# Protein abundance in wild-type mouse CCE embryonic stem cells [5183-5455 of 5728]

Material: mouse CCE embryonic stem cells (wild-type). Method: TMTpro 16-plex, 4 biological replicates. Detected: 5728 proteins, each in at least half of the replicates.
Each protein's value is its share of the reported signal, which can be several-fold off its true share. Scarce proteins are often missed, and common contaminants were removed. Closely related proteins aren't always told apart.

Protein Lines homolog 1 (Lins1): 2.1 ppm; Tight junction protein ZO-3 (Tjp3): 2.1 ppm; Lysine-specific demethylase 2B (Kdm2b): 2.1 ppm; Eukaryotic elongation factor 2 kinase (Eef2k): 2.1 ppm; Vasculin (Gpbp1): 2.1 ppm; Nucleolar complex protein 4 homolog (Noc4l): 2.1 ppm; Dynamin-binding protein (Dnmbp): 2.1 ppm; Cytosolic arginine sensor for mTORC1 subunit 1 (Castor1): 2.1 ppm; G protein-coupled receptor associated sorting protein 3 (Gprasp3): 2.1 ppm; Regulator of telomere elongation helicase 1 (Rtel1): 2.1 ppm; Membrane-associated guanylate kinase, WW and PDZ domain-containing protein 1 (Magi1): 2.1 ppm; Plakophilin-1 (Pkp1): 2.1 ppm; EP300-interacting inhibitor of differentiation 2 (Eid2): 2.1 ppm; Myocardin-related transcription factor A (Mrtfa): 2.1 ppm; DNA repair protein XRCC4 (Xrcc4): 2.1 ppm.
Heat shock protein beta-8 (Hspb8): 2.1 ppm; Ankyrin-3 (Ank3): 2.1 ppm; AN1-type zinc finger protein 2B (Zfand2b): 2.1 ppm; P2X purinoceptor 3 (P2rx3): 2.1 ppm; RecQ-mediated genome instability protein 1 (Rmi1): 2.1 ppm; Zinc finger protein 592 (Znf592): 2.1 ppm; Aftiphilin (Aftph): 2.1 ppm; Interferon-inducible protein AIM2 (Aim2): 2.1 ppm; Procollagen-lysine,2-oxoglutarate 5-dioxygenase 2 (Plod2): 2.1 ppm; Cell division cycle 7-related protein kinase (Cdc7): 2.1 ppm; Zinc finger CCCH-type antiviral protein 1-like (Zc3hav1l): 2.1 ppm; Phosphatidylinositol 4-phosphate 5-kinase type-1 alpha (Pip5k1a): 2 ppm; Cell adhesion molecule 4 (Cadm4): 2 ppm; WD repeat-containing protein 35 (Wdr35): 2 ppm; Palmitoyltransferase ZDHHC6 (Zdhhc6): 2 ppm.
Period circadian protein homolog 1 (Per1): 2 ppm; Mitochondrial peptide methionine sulfoxide reductase (Msra): 2 ppm; Solute carrier family 35 member F6 (Slc35f6): 2 ppm; Ankyrin repeat domain-containing protein 9 (Ankrd9): 2 ppm; Glutaminase liver isoform, mitochondrial (Gls2): 2 ppm; Protein FAM177A1 (Fam177a1): 2 ppm; Interferon-stimulated 20 kDa exonuclease-like 2 (Isg20l2): 2 ppm; E3 ubiquitin-protein ligase RNF216 (Rnf216): 2 ppm; Stonin-2 (Ston2): 2 ppm; DCN1-like protein 3 (Dcun1d3): 2 ppm; ORM1-like protein 1 (Ormdl1): 2 ppm; Solute carrier family 23 member 2 (Slc23a2): 2 ppm; Sacsin (Sacs): 2 ppm; 1-acyl-sn-glycerol-3-phosphate acyltransferase alpha (Agpat1): 2 ppm; Cyclin-dependent kinase 19 (Cdk19): 2 ppm.
Signal-induced proliferation-associated 1-like protein 3 (Sipa1l3): 2 ppm; Probable C-mannosyltransferase DPY19L4 (Dpy19l4): 2 ppm; Zinc finger and BTB domain-containing protein 44 (Zbtb44): 2 ppm; Transcription regulator protein BACH1 (Bach1): 2 ppm; WD repeat and FYVE domain-containing protein 3 (Wdfy3): 2 ppm; Zinc finger homeobox protein 4 (Zfhx4): 2 ppm; Histone deacetylase 4 (Hdac4): 2 ppm; Palmitoyltransferase ZDHHC13 (Zdhhc13): 1.9 ppm; Actin-related protein 6 (Actr6): 1.9 ppm; Rho guanine nucleotide exchange factor 10-like protein (Arhgef10l): 1.9 ppm; Osteopontin (Spp1): 1.9 ppm; Zinc finger and BTB domain-containing protein 1 (Zbtb1): 1.9 ppm; Coiled-coil alpha-helical rod protein 1 (Cchcr1): 1.9 ppm; Protein disulfide-isomerase A5 (Pdia5): 1.9 ppm; Mediator of RNA polymerase II transcription subunit 29 (Med29): 1.9 ppm.
Unconventional myosin-XIX (Myo19): 1.9 ppm; S1 RNA-binding domain-containing protein 1 (Srbd1): 1.9 ppm; L-seryl-tRNA(Sec) kinase (Pstk): 1.9 ppm; Palmitoyltransferase ZDHHC3 (Zdhhc3): 1.9 ppm; Lysine-specific demethylase 5A (Kdm5a): 1.9 ppm; Metal regulatory transcription factor 1 (Mtf1): 1.9 ppm; Protein lin-28 homolog B (Lin28b): 1.9 ppm; Putative RNA polymerase II subunit B1 CTD phosphatase Rpap2 (Rpap2): 1.9 ppm; PAXIP1-associated glutamate-rich protein 1A (Pagr1a): 1.9 ppm; E3 ubiquitin-protein ligase LRSAM1 (Lrsam1): 1.9 ppm; Trafficking protein particle complex subunit 10 (Trappc10): 1.9 ppm; Arf-GAP with SH3 domain, ANK repeat and PH domain-containing protein 1 (Asap1): 1.9 ppm; Interleukin-1 receptor-associated kinase 1 (Irak1): 1.9 ppm; Gametogenetin-binding protein 2 (Ggnbp2): 1.9 ppm; Interferon-induced, double-stranded RNA-activated protein kinase (Eif2ak2): 1.9 ppm.
Rab-like protein 3 (Rabl3): 1.9 ppm; Cyclin-L2 (Ccnl2): 1.9 ppm; Small ribosomal subunit protein bS21m (Mrps21): 1.9 ppm; E3 ubiquitin-protein ligase MGRN1 (Mgrn1): 1.9 ppm; Egl nine homolog 1 (Egln1): 1.9 ppm; Intraflagellar transport protein 22 homolog (Ift22): 1.9 ppm; General transcription factor 3C polypeptide 6 (Gtf3c6): 1.9 ppm; Stearoyl-CoA desaturase 2 (Scd2): 1.8 ppm; Transmembrane protein 177 (Tmem177): 1.8 ppm; Rho family-interacting cell polarization regulator 1 (Ripor1): 1.8 ppm; Calcium/calmodulin-dependent protein kinase kinase 2 (Camkk2): 1.8 ppm; E3 ubiquitin-protein ligase RNF169 (Rnf169): 1.8 ppm; High mobility group nucleosome-binding domain-containing protein 5 (Hmgn5): 1.8 ppm; NAD-dependent protein deacylase sirtuin-5, mitochondrial (Sirt5): 1.8 ppm; 4'-phosphopantetheine phosphatase (Pank4): 1.8 ppm.
Trans-L-3-hydroxyproline dehydratase (L3hypdh): 1.8 ppm; Neudesin (Nenf): 1.8 ppm; Uncharacterized protein KIAA2013 (Kiaa2013): 1.8 ppm; WD repeat-containing protein 47 (Wdr47): 1.8 ppm; Neurogenic locus notch homolog protein 2 (Notch2): 1.8 ppm; Protein Jade-3 (Jade3): 1.8 ppm; Calpain-7 (Capn7): 1.8 ppm; Ubiquitin-conjugating enzyme E2 G1 (Ube2g1): 1.8 ppm; Immunoglobulin superfamily member 3 (Igsf3): 1.8 ppm; Neurobeachin-like protein 2 (Nbeal2): 1.8 ppm; Transcription factor JunD (Jund): 1.8 ppm; Volume-regulated anion channel subunit LRRC8A (Lrrc8a): 1.8 ppm; BAG family molecular chaperone regulator 4 (Bag4): 1.8 ppm; Casein kinase I isoform gamma-3 (Csnk1g3): 1.7 ppm; U7 snRNA-associated Sm-like protein LSm11 (Lsm11): 1.7 ppm.
Activity-dependent neuroprotector homeobox protein 2 (Adnp2): 1.7 ppm; Calmodulin-regulated spectrin-associated protein 2 (Camsap2): 1.7 ppm; E3 ubiquitin-protein ligase Hakai (Cbll1): 1.7 ppm; Lipolysis-stimulated lipoprotein receptor (Lsr): 1.7 ppm; DNA-directed RNA polymerase III subunit RPC8 (Polr3h): 1.7 ppm; High mobility group protein 20A (Hmg20a): 1.7 ppm; E3 ubiquitin-protein ligase AMFR (Amfr): 1.7 ppm; Patatin-like phospholipase domain-containing protein 2 (Pnpla2): 1.7 ppm; Guided entry of tail-anchored proteins factor CAMLG (Camlg): 1.7 ppm; Signal transducer and transcription activator 6 (Stat6): 1.7 ppm; Ubiquitin carboxyl-terminal hydrolase 22 (Usp22): 1.7 ppm; Ribosomal protein S6 kinase beta-2 (Rps6kb2): 1.7 ppm; Cysteine protease ATG4B (Atg4b): 1.7 ppm; Hormonally up-regulated neu tumor-associated kinase (Hunk): 1.7 ppm; Retinoic acid receptor alpha (Rara): 1.7 ppm.
Protein FAM185A (Fam185a): 1.7 ppm; Telomerase protein component 1 (Tep1): 1.7 ppm; Endoglin (Eng): 1.7 ppm; Transcription factor E2F5 (E2f5): 1.7 ppm; L-fucose kinase (Fcsk): 1.7 ppm; Bridging integrator 3 (Bin3): 1.7 ppm; BTB/POZ domain-containing protein KCTD3 (Kctd3): 1.7 ppm; Mitochondrial protein C2orf69 homolog (Q9D9H8): 1.7 ppm; Phosphatidylinositol 4-kinase beta (Pi4kb): 1.7 ppm; Centrosome-associated protein ALMS1 (Alms1): 1.7 ppm; Poly [ADP-ribose] polymerase tankyrase-1 (Tnks): 1.7 ppm; Heparan sulfate 2-O-sulfotransferase 1 (Hs2st1): 1.7 ppm; Parathymosin (Ptms): 1.7 ppm; Ubiquinol-cytochrome c reductase complex assembly factor 2 (Uqcc2): 1.7 ppm; Gamma-secretase subunit APH-1A (Aph1a): 1.6 ppm.
Putative GTP-binding protein 6 (Gtpbp6): 1.6 ppm; Histone-lysine N-methyltransferase 2D (Kmt2d): 1.6 ppm; Transcription factor IIIB 90 kDa subunit (Brf1): 1.6 ppm; AP-5 complex subunit zeta-1 (Ap5z1): 1.6 ppm; Probable ATP-dependent RNA helicase DHX40 (Dhx40): 1.6 ppm; NF-kappa-B-repressing factor (Nkrf): 1.6 ppm; OTU domain-containing protein 5 (Otud5): 1.6 ppm; SH3 and PX domain-containing protein 2B (Sh3pxd2b): 1.6 ppm; Regulator of G-protein signaling 20 (Rgs20): 1.6 ppm; Serine/threonine-protein kinase Nek3 (Nek3): 1.6 ppm; Follistatin-related protein 1 (Fstl1): 1.6 ppm; UPF0235 protein C15orf40 homolog (Q9CRC3): 1.6 ppm; Disco-interacting protein 2 homolog A (Dip2a): 1.6 ppm; C-Maf-inducing protein (Cmip): 1.6 ppm; F-box only protein 21 (Fbxo21): 1.6 ppm.
Cytosolic 10-formyltetrahydrofolate dehydrogenase (Aldh1l1): 1.5 ppm; Vesicle transport through interaction with t-SNAREs homolog 1A (Vti1a): 1.5 ppm; Semaphorin-4D (Sema4d): 1.5 ppm; DNA repair protein RAD51 homolog 2 (Rad51b): 1.5 ppm; Zinc finger protein 518B (Znf518b): 1.5 ppm; Zinc transporter ZIP6 (Slc39a6): 1.5 ppm; Intraflagellar transport protein 140 homolog (Ift140): 1.5 ppm; Synapsin-1 (Syn1): 1.5 ppm; Uncharacterized protein C3orf38 homolog (Q3TTL0): 1.5 ppm; COX assembly mitochondrial protein homolog (Cmc1): 1.5 ppm; DENN domain-containing protein 2C (Dennd2c): 1.5 ppm; Rap guanine nucleotide exchange factor 2 (Rapgef2): 1.5 ppm; Periodic tryptophan protein 2 homolog (Pwp2): 1.5 ppm; Zinc finger protein GLI1 (Gli1): 1.5 ppm; Putative phospholipase B-like 2 (Plbd2): 1.5 ppm.
Vacuolar protein sorting-associated protein 26C (Vps26c): 1.5 ppm; Signal-induced proliferation-associated 1-like protein 2 (Sipa1l2): 1.5 ppm; Myristoylated alanine-rich C-kinase substrate (Marcks): 1.5 ppm; LisH domain-containing protein ARMC9 (Armc9): 1.5 ppm; Protein phosphatase 1 regulatory subunit 37 (Ppp1r37): 1.5 ppm; PR domain zinc finger protein 10 (Prdm10): 1.5 ppm; GATOR2 complex protein WDR24 (Wdr24): 1.5 ppm; Acyl-coenzyme A thioesterase 11 (Acot11): 1.5 ppm; CASP8-associated protein 2 (Casp8ap2): 1.5 ppm; Nucleolar complex protein 3 homolog (Noc3l): 1.5 ppm; Serine protease FAM111A (Fam111a): 1.5 ppm; Protein phosphatase 1 regulatory subunit 14B (Ppp1r14b): 1.5 ppm; Meiosis-specific nuclear structural protein 1 (Mns1): 1.5 ppm; Synaptojanin-2 (Synj2): 1.5 ppm; Transcription initiation factor TFIID subunit 10 (Taf10): 1.4 ppm.
Exostosin-like 3 (Extl3): 1.4 ppm; Calcineurin B homologous protein 3 (Tesc): 1.4 ppm; AP-4 complex accessory subunit Tepsin (Tepsin): 1.4 ppm; Signal transducer and activator of transcription 2 (Stat2): 1.4 ppm; Serine/threonine-protein kinase BRSK1 (Brsk1): 1.4 ppm; 1,4-alpha-glucan-branching enzyme (Gbe1): 1.4 ppm; ADP-ribosylation factor-like protein 1 (Arl1): 1.4 ppm; Chromobox protein homolog 2 (Cbx2): 1.4 ppm; Vacuolar protein sorting-associated protein 8 homolog (Vps8): 1.4 ppm; RING finger protein unkempt homolog (Unk): 1.4 ppm; Transcription elongation factor A protein-like 8 (Tceal8): 1.4 ppm; DnaJ homolog subfamily A member 4 (Dnaja4): 1.4 ppm; Uncharacterized protein C15orf39 homolog (Q3TEI4): 1.4 ppm; Mannosyl-oligosaccharide 1,2-alpha-mannosidase IB (Man1a2): 1.4 ppm; DNA repair and recombination protein RAD54-like (Rad54l): 1.4 ppm.
F-box/LRR-repeat protein 20 (Fbxl20): 1.4 ppm; Histone lysine demethylase PHF8 (Phf8): 1.4 ppm; Protein FAM234B (Fam234b): 1.4 ppm; Multidrug resistance-associated protein 1 (Abcc1): 1.4 ppm; Actin filament-associated protein 1 (Afap1): 1.4 ppm; Ribosomal RNA processing protein 36 homolog (Rrp36): 1.4 ppm; Leukocyte receptor cluster member 1 homolog (Leng1): 1.4 ppm; Kelch-like protein 2 (Klhl2): 1.4 ppm; G1/S-specific cyclin-D1 (Ccnd1): 1.4 ppm; AMP deaminase 3 (Ampd3): 1.4 ppm; Fanconi anemia group G protein homolog (Fancg): 1.4 ppm; Pleckstrin homology domain-containing family A member 8 (Plekha8): 1.4 ppm; LanC-like protein 2 (Lancl2): 1.4 ppm; ATP-binding cassette sub-family D member 1 (Abcd1): 1.4 ppm; Protein prune homolog 2 (Prune2): 1.4 ppm.
Large ribosomal subunit protein uL14m (Mrpl14): 1.4 ppm; Succinate dehydrogenase assembly factor 2, mitochondrial (Sdhaf2): 1.4 ppm; GATOR2 complex protein MIOS (Mios): 1.3 ppm; Beta-1,4 N-acetylgalactosaminyltransferase 1 (B4galnt1): 1.3 ppm; Unconventional myosin-Id (Myo1d): 1.3 ppm; Centrosomal protein of 162 kDa (Cep162): 1.3 ppm; KAT8 regulatory NSL complex subunit 1 (Kansl1): 1.3 ppm; Exocyst complex component 6 (Exoc6): 1.3 ppm; Chromatin remodeling regulator CECR2 (Cecr2): 1.3 ppm; Putative RNA-binding protein 15B (Rbm15b): 1.3 ppm; snRNA-activating protein complex subunit 4 (Snapc4): 1.3 ppm; Non-receptor tyrosine-protein kinase TYK2 (Tyk2): 1.3 ppm; Transcriptional protein SWT1 (Swt1): 1.3 ppm; CREB-regulated transcription coactivator 2 (Crtc2): 1.3 ppm; NEDD4-binding protein 2-like 2 (N4bp2l2): 1.3 ppm.
Thioredoxin domain-containing protein 15 (Txndc15): 1.3 ppm; Immunoglobulin-like and fibronectin type III domain-containing protein 1 (Igfn1): 1.3 ppm; Mitochondrial tRNA methylthiotransferase CDK5RAP1 (Cdk5rap1): 1.3 ppm; Cell cycle progression protein 1 (Ccpg1): 1.3 ppm; RNA-binding protein 12B-B (Rbm12b2): 1.3 ppm; Cysteine/serine-rich nuclear protein 2 (Csrnp2): 1.3 ppm; Metalloproteinase inhibitor 2 (Timp2): 1.3 ppm; AP-4 complex subunit mu-1 (Ap4m1): 1.3 ppm; MAGUK p55 subfamily member 2 (Mpp2): 1.3 ppm; RAD51-associated protein 1 (Rad51ap1): 1.3 ppm; BLOC-1-related complex subunit 6 (Borcs6): 1.3 ppm; EH domain-binding protein 1-like protein 1 (Ehbp1l1): 1.3 ppm; BBSome complex member BBS2 (Bbs2): 1.3 ppm; Rho guanine nucleotide exchange factor 25 (Arhgef25): 1.3 ppm; Nesprin-1 (Syne1): 1.3 ppm.
Alpha-1,6-mannosyl-glycoprotein 2-beta-N-acetylglucosaminyltransferase (Mgat2): 1.3 ppm; F-box only protein 28 (Fbxo28): 1.3 ppm; Protein furry homolog (Fry): 1.3 ppm; Kinesin-like protein KIF16B (Kif16b): 1.3 ppm; Partner and localizer of BRCA2 (Palb2): 1.3 ppm; Myelin protein zero-like protein 2 (Mpzl2): 1.3 ppm; Amyloid beta precursor protein binding family B member 2 (Apbb2): 1.3 ppm; Lysine-specific demethylase 4B (Kdm4b): 1.2 ppm; Transmembrane protein 50A (Tmem50a): 1.2 ppm; Sorting nexin-14 (Snx14): 1.2 ppm; Disheveled-associated activator of morphogenesis 1 (Daam1): 1.2 ppm; Choline/ethanolamine kinase (Chkb): 1.2 ppm; DIS3-like exonuclease 1 (Dis3l): 1.2 ppm; U6 snRNA-associated Sm-like protein LSm1 (Lsm1): 1.2 ppm; 60 kDa lysophospholipase (Aspg): 1.2 ppm.
Mediator of RNA polymerase II transcription subunit 7 (Med7): 1.2 ppm; AarF domain-containing protein kinase 1 (Adck1): 1.2 ppm; E3 ubiquitin-protein ligase Topors (Topors): 1.2 ppm; Microprocessor complex subunit DGCR8 (Dgcr8): 1.2 ppm; Catechol O-methyltransferase (Comt): 1.2 ppm; Receptor tyrosine-protein kinase erbB-2 (Erbb2): 1.2 ppm; Long-chain fatty acid transport protein 1 (Slc27a1): 1.2 ppm; Vacuolar protein sorting-associated protein 54 (Vps54): 1.2 ppm; Exonuclease 3'-5' domain-containing protein 2 (Exd2): 1.2 ppm; DDB1- and CUL4-associated factor 10 (Dcaf10): 1.2 ppm; Torsin-1A (Tor1a): 1.2 ppm; KICSTOR complex protein kaptin (Kptn): 1.2 ppm; Zinc finger protein 512 (Znf512): 1.2 ppm; Protein Mdm4 (Mdm4): 1.2 ppm; Insulin receptor (Insr): 1.2 ppm.
Histone-lysine N-methyltransferase SETD5 (Setd5): 1.2 ppm; Tyrosyl-DNA phosphodiesterase 2 (Tdp2): 1.2 ppm; NGFI-A-binding protein 2 (Nab2): 1.2 ppm.